Bos taurus CD44 – CD44 antigen

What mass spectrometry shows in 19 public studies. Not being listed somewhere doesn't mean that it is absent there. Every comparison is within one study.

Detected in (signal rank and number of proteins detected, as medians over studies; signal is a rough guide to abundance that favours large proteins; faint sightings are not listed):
• myoblasts	no. 270 of 4800 (1 study)
• vitreous humor	no. 320 of 1200 (1 study)
• submandibular gland	no. 520 of 3100 (1 study)
• blood serum	no. 220 of 400 (1 study)
• granulosa cells	no. 1000 of 4100 (1 study)
• endometrial epithelial cells	no. 780 of 1700 (1 study)
• milk somatic cells	no. 880 of 1500 (1 study)
• rumen epithelium	no. 1300 of 3000 (1 study)
• MDBK cells (Bos taurus with Caprine alphaherpesvirus 1)	no. 1300 of 3100 (1 study)
• MDBK cells	no. 1400 of 3100 (1 study)
• testis	no. 1900 of 4400 (1 study)
• arcuate nucleus	no. 1900 of 4300 (1 study)
• anterior pituitary	no. 2300 of 3800 (1 study)

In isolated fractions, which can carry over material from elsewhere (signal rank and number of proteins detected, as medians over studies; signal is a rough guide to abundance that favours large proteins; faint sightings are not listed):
• rod outer segments, membranes	no. 150 of 2900 (1 study)
• BL20 cells, extracellular vesicles (Bos taurus with Theileria annulata)	no. 140 of 810 (1 study)
• blood serum, filter-retained particles	no. 260 of 1100 (1 study)
• seminal plasma, extracellular vesicles	no. 340 of 1800 (1 study)
• uterine fluid, extracellular vesicles	no. 480 of 2100 (1 study)

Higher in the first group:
• TNFα/IL-6/sIL-6R cytokines vs untreated — culture medium of knee articular cartilage explants from 1-2-week-old calves — 7.5x (n=3)
• injury plus cytokines vs untreated — culture medium of knee articular cartilage explants from 1-2-week-old calves — 8.4x (n=3)

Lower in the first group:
• dexamethasone vs none, both with cytokines — culture medium of knee articular cartilage explants from 1-2-week-old calves — 5.3x (n=3)
• dexamethasone vs none, both with injury plus cytokines — culture medium of knee articular cartilage explants from 1-2-week-old calves — 5.4x (n=3)
• heat inactivation after EV depletion vs no heat inactivation — small extracellular vesicles isolated by ultracentrifugation from foetal bovine serum — 4.8x (n=3)
• heat inactivation after EV depletion vs heat inactivation before EV depletion — small extracellular vesicles isolated by ultracentrifugation from foetal bovine serum — 8.1x (n=3)